== 2'-O-Methyladenosine ==

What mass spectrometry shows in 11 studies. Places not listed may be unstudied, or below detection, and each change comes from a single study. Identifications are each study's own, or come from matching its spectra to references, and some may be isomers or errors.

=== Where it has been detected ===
mother bulb (Corydalis yanhusuo) — 1 study
son bulb (Corydalis yanhusuo) — 1 study
fruit (Eriobotrya japonica) — 1 study
blood serum (Homo sapiens) — 1 study
feces (Homo sapiens) — 1 study
urine (Homo sapiens) — 1 study
vitreous humor (Homo sapiens) — 1 study
leaf (Oryza sativa) — 1 study
fruit (Phoenix dactylifera) — 1 study
hippocampus (Rattus norvegicus) — 1 study
kidney (Rattus norvegicus) — 1 study
colon (Rattus norvegicus) — 1 study
ovary (Rattus norvegicus) — 1 study
liver (Rattus norvegicus) — 1 study
leaf (Sisymbrium officinale) — 1 study

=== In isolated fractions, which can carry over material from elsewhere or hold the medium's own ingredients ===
cultured cells, mRNA-enriched RNA (Thermococcus sp. AM4) — 1 study

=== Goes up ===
maturity period vs expansion period — mother bulbs of field-grown Corydalis yanhusuo — 1.9-fold (n=3)

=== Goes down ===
exclusive enteral nutrition diet vs omnivore diet — stool of healthy adult volunteers — 1.6-fold (n=10)
white-fleshed vs orange-fleshed cultivars — fruit flesh of loquat cultivars — 2.4-fold (n=7)